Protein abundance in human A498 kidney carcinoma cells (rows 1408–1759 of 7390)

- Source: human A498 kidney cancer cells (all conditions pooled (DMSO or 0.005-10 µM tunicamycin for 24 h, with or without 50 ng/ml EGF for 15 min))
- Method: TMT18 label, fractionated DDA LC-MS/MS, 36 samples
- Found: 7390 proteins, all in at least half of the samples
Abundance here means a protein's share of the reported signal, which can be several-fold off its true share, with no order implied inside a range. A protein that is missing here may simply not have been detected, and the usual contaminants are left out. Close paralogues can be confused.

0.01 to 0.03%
- AACS
- ABCF1
- ABR
- ACADS
- ACAP2
- ACOT1/ACOT2
- ACOT7
- ACY1
- ADA
- ADAM10
- ADD2
- ADK
- ADNP
- ADRM1
- AFG2A
- AFG3L2
- AGFG1
- AGK
- AGO2
- AKAP12
- AKAP13
- AP1M1
- APEX1
- APP
- ARF3/ARF1
- ARF4
- ARFGAP2
- ARFGAP3
- ARHGEF1
- ARIH1
- ARPC1A
- ATP2C1
- ATP5PB
- ATP6V1B2
- ATP6V1E1
- BAG2
- BAG6
- BICD2
- BMS1
- BOD1L1
- BRD4
- BRIX1
- BSG
- CAP2
- CARM1
- CARMIL1
- CBR3
- CCDC47
- CCDC88A
- CD2AP
- CDC42
- CDH2
- CDK1
- CELF1
- CENPF
- CERT1
- CHERP
- CHMP1A
- CMAS
- COG1
- COG2
- COG4
- COG5
- COG7
- COPS5
- CORO1B
- COX4I1
- CP
- CPNE1
- CPSF1
- CPSF6
- CSK
- CSNK2A2
- CSNK2B
- CTSA
- CTSZ
- CYRIB
- DAPK1
- DDB2
- DDX39A
- DECR1
- DERA
- DHX29
- DHX38
- DIAPH2
- DIDO1
- DLG1
- DOCK1
- DPP3
- DPP7
- EBNA1BP2
- EDF1
- EGLN1
- EIF2AK2
- EIF2B1
- EMD
- EML2
- ENSA
- ERAP1
- ERAP2
- ERH
- EXOC1
- EXOC2
- EXOC4
- EXOC7
- FAF1
- FAF2
- FAM83H
- FAM98A
- FHOD1
- FKBP5
- FMNL2
- FMR1
- FNDC3B
- FOXK1
- GAK
- GBA1
- GFM2
- GGH
- GIT2
- GNA13
- GNS
- GOLM1
- GRN
- GRSF1
- GTF3C4
- HDAC1
- HEBP1
- HIBCH
- HINT1
- HMGCS1
- HSD17B11
- IK
- ILVBL
- IMPA1
- IPO4
- IRF2BP2
- IST1
- JAK1
- JCAD
- JPT1
- JUP
- KIAA1671
- KIF21A
- KIFC3
- KLC4
- LAMP1
- LIG1
- LIMS1
- LLGL1
- LMAN2
- LSM14A
- LSS
- MANF
- MAP1S
- MAP2
- MBNL1
- MBOAT7
- MCTS1/MCTS2
- MCU
- MET
- METAP2
- MICALL2
- MICU1
- MMS19
- MON2
- MRE11
- MRPL11
- MTCH2
- MTCL1
- MTHFD2
- MYCBP2
- NAA25
- NACA
- NAPA
- NAV1
- NAXE
- NBAS
- NCAPG
- NCLN
- NDUFA8
- NENF
- NF2
- NFKB1
- NOL6
- NOP16
- NPEPL1
- NSDHL
- NT5C3A
- NUP188
- NUP50
- NUP88
- OAS3
- OAT
- OCIAD1
- OGT
- OTUB1
- PACSIN3
- PDCD5
- PDCD6
- PES1
- PFDN6
- PGLS
- PHLDB2
- PI4KA
- PNP
- POFUT1
- POLDIP3
- PPIG
- PPIH
- PPM1F
- PPME1
- PPP1R7
- PRDX4
- PRPF4
- PRRC1
- PSMA2
- PSMD8
- PSME2
- PSPH
- PTGES2
- PTGFRN
- PTMA
- PTPN11
- PUS7
- QPRT
- RAB11FIP5
- RAB18
- RABGAP1
- RAC1/RAC2
- RALA
- RANBP3
- RAP1B/RAP1BL
- RASA1
- RBBP7
- RBM12
- RBM4
- RECQL5
- RHEB
- RMDN1
- ROCK1
- RPA1
- RPAP3
- RPL28
- RPL36
- RPL36A
- RPS21
- RPS25
- RPTOR
- RRM1
- RRP1
- RTF1
- RTKN
- RTRAF
- SAMM50
- SAP18
- SARNP
- SCAMP3
- SDHB
- SEC14L2
- SEC63
- SERPINB1
- SFXN1
- SH2D4A
- SH3GLB2
- SHC1
- SKIC2
- SKIC8
- SLC16A3
- SLC4A1AP
- SLFN5
- SMARCA2
- SMU1
- SNRPA1
- SNU13
- SNW1
- SNX1
- SNX5
- SNX6
- SORBS3
- SORCS2
- SPECC1L
- SPTLC2
- SQSTM1
- SRP14
- STAM
- STAM2
- STK3
- STMN1
- STXBP3
- SUB1
- SUGP2
- SYMPK
- TACC1
- TANC1
- TANC2
- TAOK1
- TARDBP
- TBCB
- TBCD
- TBCE
- TIMM44
- TMED10
- TMED2
- TMF1
- TP53I3
- TPP1
- TPX2
- TRA2B
- TRIM47
- TRIP10
- TRIP12
- TRIP13
- TRRAP
- TSG101
- TSNAX
- TTC1
- TUT7
- TWF2
- TXLNA
- TXNDC17
- TXNL1
- U2AF2
- UAP1L1
- UBA3
- UBE2K
- UBE2L3/UBE2L5
- UBE2Z
- UBE4B
- UBR5
- UCHL5
- USP24
- USP8
- UTP14A
- UTP6
- VAV2
- VDAC3
- VLDLR
- VPS4B
- WAPL
- WASHC2A
- WBP11
- WDR36
- WDR91
- XPO5
- XRN1
- ZC3H18
- ZC3H7A
- ZMYND8
- ZNF207
- ZNF598
- ZZEF1